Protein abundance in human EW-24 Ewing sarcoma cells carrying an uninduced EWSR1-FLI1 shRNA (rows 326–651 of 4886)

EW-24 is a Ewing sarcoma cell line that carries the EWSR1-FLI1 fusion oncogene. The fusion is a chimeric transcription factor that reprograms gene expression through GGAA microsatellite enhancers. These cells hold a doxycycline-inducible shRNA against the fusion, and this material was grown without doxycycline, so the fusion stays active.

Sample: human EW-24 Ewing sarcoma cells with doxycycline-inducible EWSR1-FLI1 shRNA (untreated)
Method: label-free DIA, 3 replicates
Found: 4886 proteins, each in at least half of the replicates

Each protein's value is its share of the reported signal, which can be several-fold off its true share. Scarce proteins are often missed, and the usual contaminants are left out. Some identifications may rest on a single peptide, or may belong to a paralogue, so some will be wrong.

| gene | amount (ppm) |
| --- | --- |
| LRRC59 | 600 |
| PRPF19 | 600 |
| EEF1A1 | 600 |
| EIF4A3 | 600 |
| LRP1 | 600 |
| CAPZA1 | 600 |
| OTUD6B | 600 |
| RPS23 | 590 |
| ENO2 | 590 |
| PSMC2 | 590 |
| PSMC3 | 590 |
| MARS1 | 590 |
| DDB1 | 590 |
| PSMD1 | 590 |
| KARS1 | 590 |
| G3BP1 | 590 |
| PSAT1 | 590 |
| GSTM3 | 590 |
| SLC25A3 | 590 |
| TRIM4 | 590 |
| SRRM2 | 590 |
| RPS16 | 590 |
| PUF60 | 580 |
| HNRNPA0 | 580 |
| NUP155 | 580 |
| UGGT1 | 580 |
| RPL17 | 580 |
| ERP29 | 580 |
| HDLBP | 580 |
| RPS11 | 570 |
| AHNAK | 570 |
| RDX | 570 |
| SEPTIN9 | 570 |
| KHDRBS1 | 570 |
| BASP1 | 570 |
| RCC2 | 570 |
| HNRNPA3 | 560 |
| SNRPD3 | 560 |
| RPL30 | 560 |
| COPB1 | 560 |
| SART3 | 560 |
| HSD17B10 | 560 |
| RPS25 | 550 |
| TXNL1 | 550 |
| DDX1 | 550 |
| STAU1 | 550 |
| RPL10A | 550 |
| SCCPDH | 540 |
| IMPDH2 | 540 |
| DDX6 | 540 |
| HNRNPUL1 | 540 |
| STRAP | 540 |
| DDX39B | 540 |
| ACTR3 | 530 |
| MCM6 | 530 |
| SET | 530 |
| ACTR2 | 530 |
| ADAR | 530 |
| THRAP3 | 520 |
| CD99 | 520 |
| COPB2 | 520 |
| EIF4G2 | 520 |
| CERT1 | 510 |
| ESYT1 | 510 |
| RPL19 | 510 |
| IDH2 | 510 |
| CHRD | 500 |
| PSMD3 | 500 |
| PFAS | 500 |
| HADHA | 500 |
| HSP90AB2P | 500 |
| ACO2 | 500 |
| LMNA | 500 |
| IGF2R | 500 |
| CAPRIN1 | 500 |
| RPL10 | 490 |
| UBA2 | 490 |
| ATP1A1 | 490 |
| TOP1 | 490 |
| RAB7A | 490 |
| ALDH9A1 | 480 |
| PSMC6 | 480 |
| UTRN | 480 |
| PLEC | 480 |
| KIF5B | 480 |
| H3-3A | 480 |
| RPA1 | 470 |
| SF3B2 | 470 |
| YWHAH | 470 |
| FBL | 470 |
| ABCE1 | 470 |
| ACTN1 | 470 |
| PSMA2 | 470 |
| RBBP4 | 470 |
| HNRNPF | 470 |
| ATXN10 | 470 |
| ESD | 470 |
| PSMC4 | 460 |
| PTMA | 460 |
| SRRT | 460 |
| FUS | 460 |
| EIF3G | 460 |
| IARS2 | 460 |
| PSMA6 | 460 |
| LMBRD1 | 450 |
| HNRNPDL | 450 |
| NRDC | 450 |
| CHD6 | 450 |
| VDAC3 | 450 |
| USO1 | 450 |
| DNAJA1 | 450 |
| SF3A1 | 450 |
| RNGTT | 450 |
| SCYL2 | 450 |
| EIF3D | 440 |
| COL1A2 | 440 |
| RPL18A | 440 |
| GOT2 | 440 |
| SNRPE | 440 |
| VAT1 | 440 |
| RTCB | 440 |
| EIF4B | 440 |
| VPS13A | 440 |
| WDR1 | 440 |
| URB1 | 440 |
| UQCRC1 | 440 |
| IPO7 | 440 |
| LONP1 | 440 |
| PARK7 | 430 |
| CYB5R3 | 430 |
| NOP56 | 430 |
| IPO9 | 430 |
| USP7 | 430 |
| DARS1 | 430 |
| RPL31 | 430 |
| EIF2S1 | 430 |
| CNN3 | 430 |
| HMGB2 | 420 |
| IMMT | 420 |
| GTF3C4 | 420 |
| PRMT5 | 420 |
| BTF3 | 420 |
| ELP3 | 420 |
| RNPEP | 420 |
| PREX1 | 410 |
| GFPT1 | 410 |
| PSMB1 | 410 |
| RANBP1 | 410 |
| SEPTIN7 | 410 |
| EPB41 | 410 |
| OLA1 | 410 |
| LMNB2 | 410 |
| BSG | 410 |
| ANP32A | 410 |
| DDX46 | 410 |
| PGLS | 410 |
| SNRNP70 | 410 |
| HMGB1 | 400 |
| SUB1 | 400 |
| FDPS | 400 |
| NOP2 | 400 |
| NPEPPS | 400 |
| ARHGAP17 | 400 |
| SORD | 400 |
| MACF1 | 400 |
| G6PD | 400 |
| RBM8A | 400 |
| EIF3I | 390 |
| TUBB4B | 390 |
| DYNLL1 | 390 |
| MAP1B | 390 |
| SNRPA | 390 |
| EIF5B | 390 |
| PSMC5 | 390 |
| NSF | 390 |
| SEPTIN2 | 390 |
| TTN | 390 |
| HSPB1 | 390 |
| CRIP2 | 390 |
| RPL13A | 390 |
| PSMC1 | 390 |
| TUBB8 | 390 |
| ATM | 390 |
| AP2B1 | 390 |
| BUB3 | 390 |
| NOP58 | 390 |
| WARS1 | 390 |
| RPS10 | 390 |
| CDK1 | 390 |
| CAV1 | 380 |
| RSBN1L | 380 |
| CRMP1 | 380 |
| EIF3E | 380 |
| ZMYND8 | 380 |
| PFKM | 380 |
| LRRC47 | 380 |
| FCGRT | 380 |
| PGRMC1 | 380 |
| LARP1 | 380 |
| PPHLN1 | 380 |
| SDHA | 380 |
| SAE1 | 380 |
| TFG | 380 |
| TALDO1 | 380 |
| PRMT1 | 380 |
| RPL36 | 380 |
| TARDBP | 370 |
| XRN2 | 370 |
| SMC1A | 370 |
| ELAVL1 | 370 |
| AHSA1 | 370 |
| NAA15 | 370 |
| ADH5 | 370 |
| NCAPD2 | 370 |
| RANGAP1 | 370 |
| IDH1 | 370 |
| CYRIB | 370 |
| GNB1 | 370 |
| TPR | 370 |
| UPF1 | 370 |
| HNRNPUL2 | 360 |
| RSL1D1 | 360 |
| SUPT6H | 360 |
| SCRIB | 360 |
| EEF1B2 | 360 |
| SNRPD1 | 360 |
| HIP1R | 360 |
| NAXE | 360 |
| ALDH18A1 | 360 |
| NME1 | 350 |
| ANP32B | 350 |
| MMS22L | 350 |
| SF1 | 350 |
| DHCR24 | 350 |
| PRKCQ | 350 |
| UBE2N | 350 |
| PSMD8 | 350 |
| UQCRC2 | 350 |
| NDUFA12 | 340 |
| EIF6 | 340 |
| NUMA1 | 340 |
| INTS15 | 340 |
| DPYSL3 | 340 |
| MACROH2A1 | 340 |
| API5 | 340 |
| PSMB4 | 340 |
| PSMD11 | 340 |
| PSMD12 | 340 |
| AK2 | 340 |
| SEC31A | 330 |
| GSTO1 | 330 |
| GLO1 | 330 |
| TUBA8 | 330 |
| HMGB3 | 330 |
| EIF3F | 330 |
| DDX42 | 330 |
| SRSF7 | 320 |
| STOML2 | 320 |
| BLTP3A | 320 |
| EIF2S2 | 320 |
| CKAP5 | 320 |
| ALDH7A1 | 320 |
| ETF1 | 320 |
| DNM1L | 320 |
| RPL24 | 320 |
| H3C15 | 320 |
| DYNC2H1 | 320 |
| PSMA4 | 320 |
| IGF2BP3 | 310 |
| FUBP3 | 310 |
| PSMD13 | 310 |
| CORO1C | 310 |
| ME2 | 310 |
| TP53BP1 | 310 |
| EIF3J | 310 |
| HMGCS1 | 310 |
| GFM1 | 310 |
| ATXN2L | 310 |
| XPOT | 300 |
| PGAM5 | 300 |
| UBAP2L | 300 |
| TENM4 | 300 |
| RRM1 | 300 |
| RBM12 | 300 |
| NPLOC4 | 300 |
| PNP | 300 |
| TRAPPC12 | 300 |
| RPL21 | 300 |
| SNRPA1 | 300 |
| MAPT | 300 |
| MAT2B | 300 |
| VPS35 | 300 |
| PSMA5 | 300 |
| SRM | 300 |
| RPL32 | 300 |
| NUP93 | 300 |
| RPLP0 | 300 |
| NUDT21 | 300 |
| XPO7 | 300 |
| MSH2 | 300 |
| RCC1 | 300 |
| TOP2A | 290 |
| SRSF3 | 290 |
| OTUB1 | 290 |
| EIF3L | 290 |
| RPL28 | 290 |
| CTSB | 290 |
| MYBBP1A | 290 |
| DDX18 | 290 |
| TES | 290 |
| PGM1 | 290 |
| SYNE2 | 290 |
| CALU | 290 |
| RBM14 | 290 |
| COL14A1 | 290 |
| OXCT1 | 290 |
| GSR | 290 |
| AKR1A1 | 290 |
| ARPC2 | 290 |
| ACIN1 | 290 |
| CALD1 | 290 |
| VAPA | 290 |
| UBTF | 280 |
| PSMB5 | 280 |
| GET3 | 280 |
| MTDH | 280 |